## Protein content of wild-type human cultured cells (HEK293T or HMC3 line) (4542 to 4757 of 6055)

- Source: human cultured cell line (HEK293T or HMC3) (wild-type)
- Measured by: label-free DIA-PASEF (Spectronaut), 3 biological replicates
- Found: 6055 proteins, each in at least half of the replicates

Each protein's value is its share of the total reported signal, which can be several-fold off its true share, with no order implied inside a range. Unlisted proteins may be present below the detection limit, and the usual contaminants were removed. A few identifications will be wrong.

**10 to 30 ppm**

| gene name | accession | protein name |
| --- | --- | --- |
| A0A024R8Q0 | A0A024R8Q0 | Septin 9, isoform CRA_b |
| A8K7Q1 | A8K7Q1 | cDNA FLJ77770, highly similar to Homo sapiens nucleobindin 1 (NUCB1), mRNA |
| A8K900 | A8K900 | Mitochondrial GTPase 1 |
| ABHD12 | Q8N2K0 | Lysophosphatidylserine lipase ABHD12 |
| ABL2 | P42684 | Tyrosine-protein kinase ABL2 |
| ACSF2 | Q96CM8 | Medium-chain acyl-CoA ligase ACSF2, mitochondrial |
| ACSS1 | Q9NUB1 | Acetyl-coenzyme A synthetase 2-like, mitochondrial |
| AIF1L | Q9BQI0 | Allograft inflammatory factor 1-like |
| ALG10/ALG10B | Q5BKT4 | Dol-P-Glc:Glc(2)Man(9)GlcNAc(2)-PP-Dol alpha-1,2-glucosyltransferase |
| ALKBH2 | Q6NS38 | DNA oxidative demethylase ALKBH2 |
| ALKBH8 | Q96BT7 | tRNA (carboxymethyluridine(34)-5-O)-methyltransferase ALKBH8 |
| AMBRA1 | Q9C0C7 | Activating molecule in BECN1-regulated autophagy protein 1 |
| AMPH | P49418 | Amphiphysin |
| AP3M2 | P53677 | AP-3 complex subunit mu-2 |
| APAF1 | O14727 | Apoptotic protease-activating factor 1 |
| APOBEC3C | Q9NRW3 | DNA dC->dU-editing enzyme APOBEC-3C |
| ARHGAP35 | Q9NRY4 | Rho GTPase-activating protein 35 |
| ARHGEF12 | Q9NZN5 | Rho guanine nucleotide exchange factor 12 |
| ATP11C | Q8NB49 | Phospholipid-transporting ATPase IG |
| B7Z532 | B7Z532 | 60 kDa heat shock protein, mitochondrial |
| BCAR1 | P56945 | Breast cancer anti-estrogen resistance protein 1 |
| BECN1 | Q14457 | Beclin-1 |
| BORCS7 | Q96B45 | BLOC-1-related complex subunit 7 |
| BTN2A1 | Q7KYR7 | Butyrophilin subfamily 2 member A1 |
| C8orf82 | Q6P1X6 | UPF0598 protein C8orf82 |
| C9orf19 | D3DRP5 | Chromosome 9 open reading frame 19, isoform CRA_a |
| CAAP1 | Q9H8G2 | Caspase activity and apoptosis inhibitor 1 |
| CACUL1 | Q86Y37 | CDK2-associated and cullin domain-containing protein 1 |
| CAPN7 | Q9Y6W3 | Calpain-7 |
| CENPI | Q92674 | Centromere protein I |
| CHCHD6 | Q9BRQ6 | MICOS complex subunit MIC25 |
| CHD2 | O14647 | Chromodomain-helicase-DNA-binding protein 2 |
| CLK3 | P49761 | Dual specificity protein kinase CLK3 |
| COMMD10 | Q9Y6G5 | COMM domain-containing protein 10 |
| COQ9 | O75208 | Ubiquinone biosynthesis protein COQ9, mitochondrial |
| CST3 | P01034 | Cystatin-C |
| CTSL | P07711 | Procathepsin L |
| CWC25 | Q9NXE8 | Pre-mRNA-splicing factor CWC25 homolog |
| DCAF11 | Q8TEB1 | DDB1- and CUL4-associated factor 11 |
| DENND10P1/DENND10 | Q6NSW5 | Putative DENN domain-containing protein 10 B |
| DEPDC7 | Q96QD5 | DEP domain-containing protein 7 |
| DGCR8 | Q8WYQ5 | Microprocessor complex subunit DGCR8 |
| DKFZp686M0430 | Q5CZB5 | Uncharacterized protein DKFZp686M0430 |
| DNA2 | P51530 | DNA replication ATP-dependent helicase/nuclease DNA2 |
| DNAJC21 | Q5F1R6 | DnaJ homolog subfamily C member 21 |
| DSCC1 | Q9BVC3 | Sister chromatid cohesion protein DCC1 |
| DTL | Q9NZJ0 | Denticleless protein homolog |
| EHHADH | Q08426 | Peroxisomal bifunctional enzyme |
| ELMO2 | Q96JJ3 | Engulfment and cell motility protein 2 |
| EN2 | P19622 | Homeobox protein engrailed-2 |
| ENPP1 | P22413 | Ectonucleotide pyrophosphatase/phosphodiesterase family member 1 |
| ERGIC1 | Q969X5 | Endoplasmic reticulum-Golgi intermediate compartment protein 1 |
| EXOC6B | Q9Y2D4 | Exocyst complex component 6B |
| EXOG | Q9Y2C4 | Nuclease EXOG, mitochondrial |
| FAM133B | Q5BKY9 | Protein FAM133B |
| FAM8A1 | Q9UBU6 | Protein FAM8A1 |
| FAM91A1 | Q658Y4 | Protein FAM91A1 |
| FBXO28 | Q9NVF7 | F-box only protein 28 |
| FIGNL1 | Q6PIW4 | Fidgetin-like protein 1 |
| FNTB | P49356 | Protein farnesyltransferase subunit beta |
| FRA10AC1 | Q70Z53 | Protein FRA10AC1 |
| GALT | A0A0S2Z4I0 | Galactose-1-phosphate uridylyltransferase |
| GAN | Q9H2C0 | Gigaxonin |
| GPATCH11 | Q8N954 | G patch domain-containing protein 11 |
| GTF2H4 | Q92759 | General transcription factor IIH subunit 4 |
| GUF1 | Q8N442 | Translation factor GUF1, mitochondrial |
| HDAC6 | Q9UBN7 | Protein deacetylase HDAC6 |
| HEATR1 | A0A024R3R7 | HEAT repeat-containing protein 1 |
| HIRA | P54198 | Protein HIRA |
| HPS6 | Q86YV9 | BLOC-2 complex member HPS6 |
| HYCC1 | Q9BYI3 | Hyccin |
| ICMT | O60725 | Protein-S-isoprenylcysteine O-methyltransferase |
| IMPACT | Q9P2X3 | Protein IMPACT |
| INPP4A | Q96PE3 | Inositol polyphosphate-4-phosphatase type I A |
| IP6K1 | Q92551 | Inositol hexakisphosphate kinase 1 |
| IQCB1 | Q15051 | IQ calmodulin-binding motif-containing protein 1 |
| KAT2A | Q92830 | Histone acetyltransferase KAT2A |
| KBTBD6 | Q86V97 | Kelch repeat and BTB domain-containing protein 6 |
| KCT2 | Q8NC54 | Keratinocyte-associated transmembrane protein 2 |
| KDM5C | P41229 | Lysine-specific demethylase 5C |
| KIF15 | Q9NS87 | Kinesin-like protein KIF15 |
| KIF21A | Q7Z4S6 | Kinesin-like protein KIF21A |
| KIF7 | Q2M1P5 | Kinesin-like protein KIF7 |
| KLF16 | Q9BXK1 | Krueppel-like factor 16 |
| LACTB | P83111 | Serine beta-lactamase-like protein LACTB, mitochondrial |
| LCMT2 | O60294 | tRNA wybutosine-synthesizing protein 4 |
| LENG1 | Q96BZ8 | Leukocyte receptor cluster member 1 |
| LENG8 | Q96PV6 | Leukocyte receptor cluster member 8 |
| LSM11 | P83369 | U7 snRNA-associated Sm-like protein LSm11 |
| M6PR | P20645 | Cation-dependent mannose-6-phosphate receptor |
| MAGED1 | Q9Y5V3 | Melanoma-associated antigen D1 |
| MAP3K15 | Q6ZN16 | Mitogen-activated protein kinase kinase kinase 15 |
| MAP3K2 | Q9Y2U5 | Mitogen-activated protein kinase kinase kinase 2 |
| MAP3K6 | O95382 | Mitogen-activated protein kinase kinase kinase 6 |
| MAP4K5 | Q9Y4K4 | Mitogen-activated protein kinase kinase kinase kinase 5 |
| MAP7 | Q14244 | Ensconsin |
| MARS2 | Q96GW9 | Methionine--tRNA ligase, mitochondrial |
| MAU2 | Q9Y6X3 | MAU2 chromatid cohesion factor homolog |
| MBIP | B2RCV0 | MAP3K12 binding inhibitory protein 1, isoform CRA_b |
| MCFD2 | Q8NI22 | Multiple coagulation factor deficiency protein 2 |
| MEX3D | Q86XN8 | RNA-binding protein MEX3D |
| MGST1 | P10620 | Microsomal glutathione S-transferase 1 |
| Mgu | P10746 | Uroporphyrinogen-III synthase |
| MICAL3 | Q7RTP6 | [F-actin]-monooxygenase MICAL3 |
| MICU1 | Q9BPX6 | Calcium uptake protein 1, mitochondrial |
| MOCS3 | O95396 | Adenylyltransferase and sulfurtransferase MOCS3 |
| MPDU1 | A0A291FGC8 | Mannose-P-dolichol utilization defect 1 isoform 4 |
| MRPL52 | Q86TS9 | Large ribosomal subunit protein mL52 |
| MRPS12 | O15235 | Small ribosomal subunit protein uS12m |
| MTFR1L | Q9H019 | Mitochondrial fission regulator 1-like |
| MXRA7 | P84157 | Matrix-remodeling-associated protein 7 |
| MYBL2 | P10244 | Myb-related protein B |
| MYO18A | Q92614 | Unconventional myosin-XVIIIa |
| N4BP1 | O75113 | NEDD4-binding protein 1 |
| NADK2 | Q4G0N4 | NAD kinase 2, mitochondrial |
| NDE1 | Q9NXR1 | Nuclear distribution protein nudE homolog 1 |
| NDUFAF1 | Q9Y375 | Complex I intermediate-associated protein 30, mitochondrial |
| NEDD4L | Q96PU5 | E3 ubiquitin-protein ligase NEDD4-like |
| NES | P48681 | Nestin |
| NHEJ1 | Q9H9Q4 | Non-homologous end-joining factor 1 |
| NKTR | P30414 | NK-tumor recognition protein |
| NOP10 | Q9NPE3 | H/ACA ribonucleoprotein complex subunit 3 |
| NOPCHAP1 | Q8N5I9 | NOP protein chaperone 1 |
| NOTCH2 | Q04721 | Neurogenic locus notch homolog protein 2 |
| NRDE2 | Q9H7Z3 | Nuclear exosome regulator NRDE2 |
| NSD1 | Q96L73 | Histone-lysine N-methyltransferase, H3 lysine-36 specific |
| NSD2 | O96028 | Histone-lysine N-methyltransferase NSD2 |
| NUDT11 | Q96G61 | Diphosphoinositol polyphosphate phosphohydrolase 3-beta |
| NUMBL | Q9Y6R0 | Numb-like protein |
| OMA1 | Q96E52 | Metalloendopeptidase OMA1, mitochondrial |
| OXSM | Q9NWU1 | 3-oxoacyl-[acyl-carrier-protein] synthase, mitochondrial |
| PALD1 | Q9ULE6 | Paladin |
| PAN2 | Q504Q3 | PAN2-PAN3 deadenylation complex catalytic subunit PAN2 |
| PARD6B | Q9BYG5 | Partitioning defective 6 homolog beta |
| PATZ1 | Q9HBE1 | POZ-, AT hook-, and zinc finger-containing protein 1 |
| PCYT2 | Q99447 | Ethanolamine-phosphate cytidylyltransferase |
| PHF10 | Q8WUB8 | PHD finger protein 10 |
| PHRF1 | Q9P1Y6 | PHD and RING finger domain-containing protein 1 |
| PJA2 | O43164 | E3 ubiquitin-protein ligase Praja-2 |
| PNMA8A | Q86V59 | Paraneoplastic antigen-like protein 8A |
| POGLUT1 | Q8NBL1 | Protein O-glucosyltransferase 1 |
| POLR2J/POLR2J2/POLR2J3 | P52435 | DNA-directed RNA polymerase II subunit RPB11-a |
| PRKAR2B | P31323 | cAMP-dependent protein kinase type II-beta regulatory subunit |
| PRMT7 | Q9NVM4 | Protein arginine N-methyltransferase 7 |
| PSRC1 | Q6PGN9 | Proline/serine-rich coiled-coil protein 1 |
| PSTPIP2 | Q9H939 | Proline-serine-threonine phosphatase-interacting protein 2 |
| PTGR3 | Q8N4Q0 | Prostaglandin reductase 3 |
| PUM2 | Q8TB72 | Pumilio homolog 2 |
| PVR | P15151 | Poliovirus receptor |
| PXMP2 | Q9NR77 | Peroxisomal membrane protein 2 |
| QRICH1 | Q2TAL8 | Transcriptional regulator QRICH1 |
| RABGAP1L | A0A804HKD7 | RAB GTPase activating protein 1 like |
| RALGAPB | Q86X10 | Ral GTPase-activating protein subunit beta |
| RANBP6 | O60518 | Ran-binding protein 6 |
| RCHY1 | Q96PM5 | RING finger and CHY zinc finger domain-containing protein 1 |
| RIPK1 | Q13546 | Receptor-interacting serine/threonine-protein kinase 1 |
| RNF213 | Q63HN8 | E3 ubiquitin-protein ligase RNF213 |
| RPP14 | O95059 | Ribonuclease P protein subunit p14 |
| SACS | Q9NZJ4 | Sacsin |
| SEC22A | Q96IW7 | Vesicle-trafficking protein SEC22a |
| SETMAR | Q53H47 | Histone-lysine N-methyltransferase SETMAR |
| SGF29 | Q96ES7 | SAGA-associated factor 29 |
| SHC1 | P29353 | SHC-transforming protein 1 |
| SLC16A10 | Q8TF71 | Monocarboxylate transporter 10 |
| SLC33A1 | O00400 | Acetyl-coenzyme A transporter 1 |
| SLC35E1 | Q96K37 | Solute carrier family 35 member E1 |
| SLC39A6 | Q13433 | Zinc transporter ZIP6 |
| SMYD2 | Q9NRG4 | N-lysine methyltransferase SMYD2 |
| SNX15 | Q9NRS6 | Sorting nexin-15 |
| SNX18 | Q96RF0 | Sorting nexin-18 |
| SNX7 | Q9UNH6 | Sorting nexin-7 |
| SPA17 | Q15506 | Sperm surface protein Sp17 |
| SPECC1 | Q5M775 | Cytospin-B |
| SRSF8 | Q9BRL6 | Serine/arginine-rich splicing factor 8 |
| STK11IP | Q8N1F8 | Serine/threonine-protein kinase 11-interacting protein |
| TADA1 | Q96BN2 | Transcriptional adapter 1 |
| TBC1D17 | Q9HA65 | TBC1 domain family member 17 |
| TBC1D23 | Q9NUY8 | TBC1 domain family member 23 |
| TBC1D2B | Q9UPU7 | TBC1 domain family member 2B |
| TBL1X | A0A2R8YFW3 | Transducin beta like 1 X-linked |
| TCF20 | Q9UGU0 | Transcription factor 20 |
| THNSL1 | Q8IYQ7 | Threonine synthase-like 1 |
| TJAP1 | Q5JTD0 | Tight junction-associated protein 1 |
| TMED8 | Q6PL24 | Protein TMED8 |
| TMEM259 | Q4ZIN3 | Membralin |
| TMLHE | Q9NVH6 | Trimethyllysine dioxygenase, mitochondrial |
| TNRC6B | Q9UPQ9 | Trinucleotide repeat-containing gene 6B protein |
| TRABD | Q9H4I3 | TraB domain-containing protein |
| TRAPPC8 | Q9Y2L5 | Trafficking protein particle complex subunit 8 |
| TRIO | O75962 | Triple functional domain protein |
| TRMT61B | Q9BVS5 | tRNA (adenine(58)-N(1))-methyltransferase, mitochondrial |
| TRMU | O75648 | Mitochondrial tRNA-specific 2-thiouridylase 1 |
| TSC22D2 | O75157 | TSC22 domain family protein 2 |
| TSC22D4 | Q9Y3Q8 | TSC22 domain family protein 4 |
| TTC39C | Q8N584 | Tetratricopeptide repeat protein 39C |
| UBIAD1 | Q9Y5Z9 | UbiA prenyltransferase domain-containing protein 1 |
| UBP1 | Q9NZI7 | Upstream-binding protein 1 |
| UCKL1 | Q9NWZ5 | Uridine-cytidine kinase-like 1 |
| UQCC1 | Q9NVA1 | Ubiquinol-cytochrome c reductase complex assembly factor 1 |
| USP4 | Q13107 | Ubiquitin carboxyl-terminal hydrolase 4 |
| USP8 | P40818 | Ubiquitin carboxyl-terminal hydrolase 8 |
| VPS11 | Q9H270 | Vacuolar protein sorting-associated protein 11 homolog |
| VPS39 | Q96JC1 | Vam6/Vps39-like protein |
| WAC | Q9BTA9 | WW domain-containing adapter protein with coiled-coil |
| WAPL | Q7Z5K2 | Wings apart-like protein homolog |
| WDR76 | Q9H967 | WD repeat-containing protein 76 |
| WNK2 | Q9Y3S1 | Serine/threonine-protein kinase WNK2 |
| XRCC4 | Q13426 | DNA repair protein XRCC4 |
| YEATS2 | Q9ULM3 | YEATS domain-containing protein 2 |
| YTHDF1 | Q9BYJ9 | YTH domain-containing family protein 1 |
| ZBTB2 | Q8N680 | Zinc finger and BTB domain-containing protein 2 |
| ZBTB21 | Q9ULJ3 | Zinc finger and BTB domain-containing protein 21 |
| ZGPAT | Q8N5A5 | Zinc finger CCCH-type with G patch domain-containing protein |
| ZNF629 | Q9UEG4 | Zinc finger protein 629 |
| ZNF689 | Q96CS4 | Zinc finger protein 689 |
| ZZZ3 | Q8IYH5 | ZZ-type zinc finger-containing protein 3 |